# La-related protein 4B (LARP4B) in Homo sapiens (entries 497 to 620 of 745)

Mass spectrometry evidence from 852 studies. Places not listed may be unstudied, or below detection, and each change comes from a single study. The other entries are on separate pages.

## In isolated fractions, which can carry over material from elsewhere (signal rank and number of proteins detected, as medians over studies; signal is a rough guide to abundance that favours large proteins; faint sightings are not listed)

  IMR-90 cells, insoluble fraction	no. 1900 of 7300 (1 study)

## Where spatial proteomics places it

  ribosome	U2OS cells, THP-1 cells, iNeurons, CFBE41o- cells
  high-density nucleosol, including ribosome	HCC827 cells, MCF7 cells, NCI-H322 cells, U251 cells
  nucleus (UniProt gives cytoplasm and cytosol)	U2OS cells, NCI-H1975 cells, NCI-H2009 cells, THP-1 cells

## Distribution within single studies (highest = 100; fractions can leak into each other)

  haematopoietic and lymphoid cancer cell lines 100, autonomic ganglia cancer cell lines 73, stomach cancer cell lines 64, kidney cancer cell lines 64, down to thyroid cancer cells 33
  UT-7 cells 100, HEL92.1.7 cells 82, MV4-11 cells 76, NB4 cells 75, down to HL-60 cells 20
  RPMI-7951 cells 100, A375 cells 80, SH-4 cells 80, SK-MEL-1 cells 78, down to SK-MEL-3 cells 31
  HEK293T cells 100, CAL-33 cells 97, SK-N-AS cells 74, Jurkat cells 45
  HCT116 cells 100, HEK293T cells 92, RPE1 cells 84, U2OS cells 24
  HuH-1 cells 100, PLC/PRF/5 cells 98, SNU-387 cells 94, PH5CH hepatocytes 85, down to HepG2 cells 47
  AsPC-1 cells 100, MIA PaCa-2 cells 79, HPAC cells 53, Panc 10.05 cells 52, down to PANC-1 cells 39
  HuH-1 cells 100, PH5CH-LTm cells 97, PLC/PRF/5 cells 97, SNU-387 cells 92, down to HepG2 cells 47
  NLF cells 100, NBL-S cells 66, SH-SY5Y cells 49
  CaOV3 cells 100, OVSAHO cells 95, A2780 cells 88, ES-2 cells 87, down to NIH:OVCAR-3 cells 47
  fractions of HEK293T cells: microsomes 100, REEP5-positive ER membrane vesicles 56, whole 56
  fractions of HEK293T cells: microsomes 100, SEC61b-positive ER membrane vesicles 50, whole 40
  fractions of MDA-MB-231 cells: small extracellular vesicles 100, motile vesicles 34, blebbisomes 31, large extracellular vesicles 12

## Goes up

  adrenocortical tumour vs normal adrenal tissue — adrenal gland tissue from children — 1.7-fold (n=32)
  Alzheimer's disease vs age-matched controls — angular gyrus of human brain, sarkosyl-insoluble fraction — 2.6-fold (n=44)
  EBV infection (2 days) vs uninfected — primary B cells isolated from human peripheral blood and cultured — 1.8-fold (n=3)
  EBV infection (4 days) vs uninfected — primary B cells isolated from human peripheral blood and cultured — 2.5-fold (n=3)
  EBV infection (7 days) vs uninfected — primary B cells isolated from human peripheral blood and cultured — 2.3-fold (n=3)
  EBV infection (14 days) vs uninfected — primary B cells isolated from human peripheral blood and cultured — 2.2-fold (n=3)
  EBV infection (28 days) vs uninfected — primary B cells isolated from human peripheral blood and cultured — 2-fold (n=3)
  development group (neonates and infants) vs children and adults — brain microvessels isolated from post-mortem human cortex — 3.4-fold (n=10)
  96 h after BCR stimulation vs before stimulation — primary chronic lymphocytic leukemia B cells from peripheral blood of patients, cultured ex vivo — 3.1-fold (n=6)
  toxic epidermal necrolysis vs healthy skin — pan-cytokeratin-positive keratinocytes laser-microdissected from FFPE skin biopsies of people — 1.6-fold (n=5)
  Ngn2-induced neurons (18 days) vs hiPSCs — human hiPSC-derived Ngn2-induced neurons vs human hiPSCs — 1.6-fold (n=2)
  day 4 of differentiation vs day 0 iPSCs — human Ff-I01 iPSCs differentiated into hepatocyte-like cells in 2D culture — 1.9-fold (n=2)
  day 17 of differentiation vs day 0 iPSCs — human Ff-I01 iPSCs differentiated into hepatocyte-like cells in 2D culture — 1.6-fold (n=2)
  day 21 of differentiation vs day 0 iPSCs — human Ff-I01 iPSCs differentiated into hepatocyte-like cells in 2D culture — 1.8-fold (n=3)
  hepatocellular carcinoma tumor vs adjacent non-tumor tissue — liver tissue from patients with hepatocellular carcinoma — 2.6-fold (n=124)
  lymphocyte-rich hepatocellular carcinoma vs adjacent normal tissue — formalin-fixed paraffin-embedded liver tissue from patients with hepatocellular carcinoma — 6.8-fold (n=13)
  M1 macrophages vs monocytes — monocyte-derived myeloid cells from healthy human blood donors vs monocytes from healthy human blood donors — 2.7-fold (n=3)
  MDA-MB-231 triple-negative breast cancer cells vs non-tumorigenic MCF-10A cells — human MDA-MB-231 breast cancer cells vs human MCF-10A breast epithelial cells — 1.8-fold (n=9)
  CPYPP (10 µM, 24 h) vs untreated — human MDA-MB-435 cells — quantified only in CPYPP (n=2)
  day 10 vs day 1 of differentiation, with IGF1 — primary human myotubes differentiated in culture from skeletal muscle myoblasts in serum-free medium — 1.6-fold (n=4)
  PRLX-93936 (500 nM, 10 h) vs DMSO — human PANC-1 pancreatic cancer cells — 5.7-fold (n=3)
  48 h after enzymatic dissociation vs undissociated monolayer — human induced pluripotent stem cell-derived retinal pigment epithelium monolayers — 1.5-fold (n=3)
  SW620 vs SW480 cells — human SW620 colorectal adenocarcinoma cells vs human SW480 colorectal adenocarcinoma cells — 2-fold (n=3)
  TA shRNA knockdown vs wild type (10 days) — human WaGa Merkel cell carcinoma cells — 1.5-fold (n=3)

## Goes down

  osteogenic induction for 14 days vs growth medium (day 0), mock control cells — human ASC/TERT1 adipose-derived mesenchymal stem cells carrying an empty vector — 1.7-fold (n=3)
  osteogenic induction for 14 days vs growth medium (day 0), control shRNA cells — human ASC/TERT1 adipose-derived mesenchymal stem cells carrying a control shRNA vector — 1.8-fold (n=3)
  prototypic OROV BeAn infection vs mock — brain organoids derived from human induced pluripotent stem cells — 2.3-fold (n=3)
  novel reassortant OROV infection vs mock — brain organoids derived from human induced pluripotent stem cells — 2.7-fold (n=3)
  day 25 vs day 0 of differentiation — human cerebral organoids derived from stem cells — 1.5-fold (n=4)
  day 43 vs day 0 of differentiation — human cerebral organoids derived from stem cells — 1.4-fold (n=4)
  day 70 vs day 0 of differentiation — human cerebral organoids derived from stem cells — 1.4-fold (n=4)
  day 120 vs day 0 of differentiation — human cerebral organoids derived from stem cells — 1.4-fold (n=4)
  cortical organoids (BrainPhys medium) vs undifferentiated iPSCs — 10-week cortical organoids differentiated from human induced pluripotent stem cells vs human induced pluripotent stem cells (UCLiOO017-A-1 line) — 2.2-fold (n=3)
  Plasmax vs EMEM culture medium — human CRL-1620 brain cancer cells — quantified only in EMEM (n=3)
  conversion into adipocyte-like cells vs non-converted fibroblasts — normal human dermal fibroblasts cultured in vitro — 17-fold (n=6)
  Q-VD-OPh vs DMSO vehicle — normal human epidermal keratinocytes cultured from neonatal foreskin — quantified only in DMSO vehicle (n=3)
  chronic heat stress 39 °C for 4 days vs 37 °C, Hsp90α knockout — human HEK293T cells — 1.5-fold (n=3)
  cysteine-free medium vs complete medium (24 h) — human HEK293T cells — 1.6-fold (n=4)
  ionizing radiation-induced senescence vs proliferating cells — human hTERT RPE-1 retinal pigment epithelial cells — 1.6-fold (n=4)
  poliovirus (4 h) vs mock — polysomes isolated from human Huh7 cells — 2.3-fold (n=3)
  day 6 vs day 0 of neuronal differentiation — H9 human embryonic stem cells differentiating into induced neurons by NGN2 induction — 1.3-fold (n=2)
  day 12 vs day 0 of neuronal differentiation — H9 human embryonic stem cells differentiating into induced neurons by NGN2 induction — 1.4-fold (n=2)
  day 7 of neuronal induction vs undifferentiated iPSCs — human iPSC-derived cells carrying doxycycline-inducible NGN2, cultured feeder-free — 1.8-fold (n=3)
  day 14 of neuronal induction vs undifferentiated iPSCs — human iPSC-derived cells carrying doxycycline-inducible NGN2, cultured feeder-free — 1.9-fold (n=3)
  day 7 of neuronal differentiation vs undifferentiated iPSCs — human KOLF2.1J iPSCs differentiated into neurons in culture — 2-fold (n=5)
  day 10 of neuronal differentiation vs undifferentiated iPSCs — human KOLF2.1J iPSCs differentiated into neurons in culture — 2.1-fold (n=5)
  day 14 of neuronal differentiation vs undifferentiated iPSCs — human KOLF2.1J iPSCs differentiated into neurons in culture — 2.5-fold (n=5)
  day 21 of neuronal differentiation vs undifferentiated iPSCs — human KOLF2.1J iPSCs differentiated into neurons in culture — 2.3-fold (n=5)
  day 28 of neuronal differentiation vs undifferentiated iPSCs — human KOLF2.1J iPSCs differentiated into neurons in culture — 2.4-fold (n=5)
  apical-out suspension culture vs Matrigel culture, both in differentiation medium for 6 days — human jejunal enteroids derived from adult stem cells — 2.1-fold (n=4)
  day 15 of differentiation vs day 0, wild type — human LUHMES cells differentiated towards neurons in culture — 2.2-fold (n=3)
  radioresistant OE33R vs parental radiosensitive OE33P — human OE33 oesophageal adenocarcinoma cells — 1.7-fold (n=4)
  5 uM brequinar (24 h) vs DMSO — human PaTu-8988T pancreatic cancer cells — 1.5-fold (n=3)
  PC3 prostate cancer cells vs benign RWPE-1 cells, both in MEM — human PC3 prostate cancer cells vs human RWPE-1 benign prostate epithelial cells — 1.8-fold (n=3)
  day 3 vs day 0 of neuronal induction, 2D culture — human ReNcell neural stem cells differentiated into neurons — 1.5-fold (n=2)
  day 8 vs day 0 of neuronal induction, 2D culture — human ReNcell neural stem cells differentiated into neurons — 1.7-fold (n=2)
  day 18 vs day 0 of neuronal induction, 2D culture — human ReNcell neural stem cells differentiated into neurons — 1.6-fold (n=2)
  retinoic acid (7 days) vs vehicle — human SH-SY5Y neuroblastoma cells — quantified only in vehicle 7 d (n=3)
  PMA-differentiated M0 macrophages vs undifferentiated THP-1 monocytes — PMA-differentiated human THP-1 macrophages vs human THP-1 cells — 1.6-fold (n=3)
  temozolomide for 6 days vs untreated — human U251 glioblastoma cells under continuous temozolomide treatment — 1.6-fold (n=5)
  etoposide-resistant WERI-ETOR vs parental WERI-RB1 — human WERI-RB1 retinoblastoma cells — 1.8-fold (n=5)
  aging vs control — human WI-38 fibroblast cells — 1.5-fold

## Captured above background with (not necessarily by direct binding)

  GFP-TAF2-IDR pull-down vs control pull-down — anti-GFP pull-downs from human cultured cells — 4.5-fold (n=4)
  LNA phosphorothioate SSO pull-down vs beads alone — streptavidin bead pull-downs from lysates of differentiated human KM571 muscle cells — quantified only in LNA SSO (n=3)
  2'MOE phosphorothioate SSO pull-down vs beads alone — streptavidin bead pull-downs from lysates of differentiated human KM571 muscle cells — quantified only in 2'MOE SSO (n=3)
  tcDNA phosphorothioate SSO pull-down vs beads alone — streptavidin bead pull-downs from lysates of differentiated human KM571 muscle cells — quantified only in tcDNA SSO (n=3)
  tcDNA TSB-C1 pull-down vs beads alone — streptavidin bead pull-downs from lysates of differentiated human KM571 muscle cells — quantified only in tcDNA TSB-C1 (n=3)
  tcDNA TSB-T3 pull-down vs beads alone — streptavidin bead pull-downs from lysates of differentiated human KM571 muscle cells — quantified only in tcDNA TSB-T3 (n=3)
  FLAG-TurboID-UPF1 vs FLAG-TurboID alone, in SMG7 knockout cells — streptavidin pull-downs of biotinylated proteins from human Flp-In T-REx 293 cells expressing FLAG-TurboID constructs — 2.6-fold (n=3)
  FLAG-TurboID-UPF1 vs FLAG-TurboID alone, in SMG7 knockout cells with SMG5 knockdown — streptavidin pull-downs of biotinylated proteins from human Flp-In T-REx 293 cells expressing FLAG-TurboID constructs — 2.7-fold (n=3)
  ADAR1 p150 EAA mutant bait vs GFP control bait, no interferon — tagged-bait pull-downs from human Flp-In T-REx 293 cells — 3.9-fold (n=3)
  BirA-ADAR1 p150 vs BirA-GFP, untreated — BioID proximity-labeling pull-downs from human Flp-In T-REx 293 cells — quantified only in p150 untreated (n=3)
  BirA-ADAR1 p150 vs BirA-GFP, both interferon alpha 2a treated — BioID proximity-labeling pull-downs from human Flp-In T-REx 293 cells — quantified only in p150 IFN (n=3)
  BirA-ADAR1 p150 vs BirA-GFP, both poly(I:C) treated — BioID proximity-labeling pull-downs from human Flp-In T-REx 293 cells — quantified only in p150 poly(I:C) (n=3)
  BirA-ADAR1 p150 EAA mutant vs BirA-GFP, both interferon alpha 2a treated — BioID proximity-labeling pull-downs from human Flp-In T-REx 293 cells — quantified only in p150 EAA IFN (n=3)
  BirA-ADAR1 p150 EAA mutant vs BirA-GFP, both poly(I:C) treated — BioID proximity-labeling pull-downs from human Flp-In T-REx 293 cells — quantified only in p150 EAA poly(I:C) (n=3)
  anti-IGF2BP3 pull-down vs control IgG, DMSO vehicle — anti-IGF2BP3 or control IgG immunoprecipitates from human HCT116 cells — quantified only in IGF2BP3 DMSO (n=3)
  BirA*-FLAG-HDLBP induced (doxycycline) vs uninduced, both with biotin — streptavidin pull-downs of biotinylated proteins from human HEK293 Flp-In T-REx cells carrying BirA*-FLAG-HDLBP — quantified only in HDLBP BioID (n=2)
  wild-type FUBI-eS30-StHA pull-down vs HASt-GFP pull-down — StrepTactin pull-downs from human HEK293 Flp-In T-REx cells — quantified only in FUBI-eS30 WT (n=3)
  G73,74A FUBI-eS30-StHA pull-down vs HASt-GFP pull-down — StrepTactin pull-downs from human HEK293 Flp-In T-REx cells — quantified only in G73,74A mutant (n=3)
  G74V FUBI-eS30-StHA pull-down vs HASt-GFP pull-down — StrepTactin pull-downs from human HEK293 Flp-In T-REx cells — quantified only in G74V mutant (n=3)
  SH-SZT2 pull-down (starved) vs SH-GFP pull-down — anti-Strep pull-downs from human HEK293 Flp-In T-REx cells inducibly expressing SH-tagged bait — 9.1-fold (n=6)
  APEX2-CFTR WT pull-down vs non-transfected cells — streptavidin pull-downs of biotinylated proteins from human HEK293 cells — quantified only in APEX2-CFTR WT (n=3)
  RAB5C-SAMM50 split-TurboID vs SAMM50 C-terminal half alone, both with Twinkle K319E expression — streptavidin pull-downs of biotinylated proteins from human HEK293 cells expressing split-TurboID constructs — quantified only in RAB5C-SAMM50 split (n=4)
  anti-ADAR1 IP vs IgG IP — anti-ADAR1 pull-downs from human Flp-In T-REx 293 cells vs anti-IgG pull-downs from human Flp-In T-REx 293 cells — quantified only in ADAR1 IP (n=6)
  Flag-GNL3 pull-down vs Flag vector control pull-down — anti-Flag pull-downs from human HEK293 cells stably expressing Flag vector or Flag-GNL3 — quantified only in Flag-GNL3 (n=3)
  TurboID-RNF10 (24 h) pull-down vs TurboID-eGFP (6 h induction) pull-down — streptavidin pull-downs of biotinylated proteins from human HEK293 Flp-In cells expressing TurboID-RNF10 vs streptavidin pull-downs of biotinylated proteins from human HEK293 Flp-In cells expressing TurboID-eGFP — 2.7-fold (n=3)
  anti-TOMM20 antibody vs control IgG — antibody-guided proximity-labeling pull-downs from human HEK293T cells — 5.8-fold (n=3)
  wild-type eGFP-FUS co-IP vs FLAG-eGFP control co-IP — anti-GFP co-IPs from human HEK293T cells expressing eGFP-tagged proteins — quantified only in WT FUS (n=3)
  P525L eGFP-FUS co-IP vs FLAG-eGFP control co-IP — anti-GFP co-IPs from human HEK293T cells expressing eGFP-tagged proteins — quantified only in P525L FUS (n=3)
  anti-HA DICER IP vs anti-MYC control IP, both mock-infected — immunoprecipitates from Dicer-knockout HEK293T cells stably expressing FLAG-HA-tagged human DICER — 8-fold (n=3, technical repeats)
  GFP-TRIB3 pull-down vs GFP alone — anti-GFP pull-downs from human HEK293T cells transiently expressing GFP-fusion proteins — 6.2-fold (n=3)
  GFP-TRIB3 N-terminal deletion pull-down vs GFP alone — anti-GFP pull-downs from human HEK293T cells transiently expressing GFP-fusion proteins — 6.1-fold (n=3)
  GFP-TRIB2 pull-down vs GFP alone — anti-GFP pull-downs from human HEK293T cells transiently expressing GFP-fusion proteins — 8.7-fold (n=3)
  APEX2-SEC13 vs APEX2 alone, in parental cells — human 293T cells expressing APEX2 alone or APEX2-tagged ER exit site components — quantified only in PAR SEC13 (n=4)
  APEX2-SEC23B vs APEX2 alone, in parental cells — human 293T cells expressing APEX2 alone or APEX2-tagged ER exit site components — quantified only in PAR SEC23B (n=4)
  APEX2-HspB2 with equimolar HspB3 vs APEX2-NLS control — streptavidin pull-downs of biotinylated proteins from human HEK293T cells — 4.8-fold (n=2)
  K1 anti-dsRNA antibody pull-down vs control — anti-dsRNA antibody pull-downs from human HEK293T cell lysate — 6-fold (n=4)
  FLAG-STREP-Elongin-C/MYC-Elongin-B pull-down vs FLAG-STREP empty vector pull-down — anti-FLAG/STREP affinity purifications from human HEK293T cells — quantified only in Elongin-C bait (n=3)
  GFP-WDFY2 pull-down vs GFP alone — GFP-Trap pull-downs from human hTERT-RPE1 cells stably expressing GFP-WDFY2 vs GFP-Trap pull-downs from human hTERT-RPE1 cells stably expressing GFP — quantified only in GFP-WDFY2 (n=3)
  HA-tagged IGF2BP2 pull-down vs empty-vector control pull-down, mock-infected — anti-HA pull-downs from human Huh7.5 hepatoma cells — quantified only in IGF2BP2 mock (n=5)
  HA-tagged IGF2BP2 pull-down vs empty-vector control pull-down, Zika virus-infected — anti-HA pull-downs from human Huh7.5 hepatoma cells — quantified only in IGF2BP2 ZIKV (n=5)
  wild-type FUS-eGFP pull-down vs untargeted control pull-down — anti-GFP pull-downs from human iPSC-derived neurons — quantified only in FUS WT (n=3)
  P525L FUS-eGFP pull-down vs untargeted control pull-down — anti-GFP pull-downs from human iPSC-derived neurons — quantified only in FUS P525L (n=3)
  EV RNA-tagged pull-down vs control, 1 h co-incubation — RNA-binding protein pull-downs from human Jurkat T cells co-incubated with EVs from RBE cells — 4.3-fold (n=3)
  GFP-PRICKLE1 pull-down vs GFP alone — anti-GFP pull-downs from human MDA-MB-231 breast cancer cells stably expressing GFP or GFP-PRICKLE1 — quantified only in GFP-PRICKLE1 (n=2)
  anti-BOLL pull-down vs IgG control pull-down — immunoprecipitates from oocyte-like cells differentiated from human H9 embryonic stem cells with BMP4 and BOLL overexpression — 16-fold (n=2)